DCP5 (Protein decapping 5) in Arabidopsis thaliana [Q9C658]

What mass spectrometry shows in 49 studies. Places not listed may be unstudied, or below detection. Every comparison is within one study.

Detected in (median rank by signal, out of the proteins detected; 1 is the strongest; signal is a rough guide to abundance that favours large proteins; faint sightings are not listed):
  mature pollen: no. 860 of 3700 (1 study)
  cultured cells: no. 1100 of 3500 (3 studies, 940 to 1900)
  cell suspension culture: no. 1500 of 4800 (1 study)
  embryo: no. 1000 of 1900 (1 study)
  seedling: no. 1800 of 4600 (14 studies, middle half 1300 to 2100)
  root: no. 2300 of 7100 (4 studies, 820 to 4300)
  leaf: no. 1500 of 3100 (7 studies, 630 to 2000)
  whole plant: no. 1900 of 4600 (5 studies, 960 to 2900)
  seed: no. 3300 of 7800 (1 study)
  shoot: no. 2700 of 5200 (4 studies, 1100 to 3100)
  rosette: no. 2400 of 3800 (3 studies, 1500 to 2600)
  leaf epidermis: no. 2400 of 3700 (1 study)
  leaf epidermis (Arabidopsis thaliana with Fusarium graminearum): no. 2500 of 3600 (1 study)

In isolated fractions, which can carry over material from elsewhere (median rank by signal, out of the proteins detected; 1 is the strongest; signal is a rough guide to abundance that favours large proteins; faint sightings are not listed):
  leaf, cell wall: no. 360 of 2300 (1 study)
  cell suspension culture, soluble fraction: no. 1000 of 6000 (1 study)
  root, plasma membrane: no. 1200 of 4800 (1 study)

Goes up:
  phosphate vs phosphate-starved [Arabidopsis thaliana suspension cell cultures]: 1.7× (n=4)
  phosphate vs phosphite [Arabidopsis thaliana suspension cell cultures]: 1.5× (n=4)
  150 mM NaCl for 2 days vs untreated, in Col-0 [seedlings of Arabidopsis thaliana Col-0]: 3.4× (n=3)

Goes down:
  cold (5 °C, 7 days) in the dark vs 20 °C at standard light, both with dexamethasone [leaves of hydroponically grown Arabidopsis thaliana plants carrying dexamethasone-inducible Agrobacterium ipt (DEX:IPT)]: 2.4×

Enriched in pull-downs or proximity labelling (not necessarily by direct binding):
  UV crosslinked vs non-crosslinked oligo(dT) capture [oligo(dT) RNA interactome capture pull-downs from leaves of mature Arabidopsis thaliana Col-0 plants]: quantified only in UV crosslinked (n=4)
  GFP-AGO1 pull-down vs Col-0 (no GFP) control pull-down, both after 1 h at 37°C [anti-GFP pull-downs from Arabidopsis thaliana seedlings]: 21× (n=4)
  ACINUS-TurboID vs TurboID-YFP control [streptavidin pull-downs from 10-day-old Arabidopsis thaliana seedlings]: 2.7× (n=3)
  PININ-TurboID vs TurboID-YFP control [streptavidin pull-downs from 10-day-old Arabidopsis thaliana seedlings]: 3.8× (n=3)
  SR45-TurboID vs TurboID-YFP control [streptavidin pull-downs from 10-day-old Arabidopsis thaliana seedlings]: 2.4× (n=3)
  RSB-TurboID pull-down vs YFP-TurboID control [streptavidin pull-downs from biotin-treated Arabidopsis thaliana seedlings expressing TurboID fusions]: 2.6× (n=3)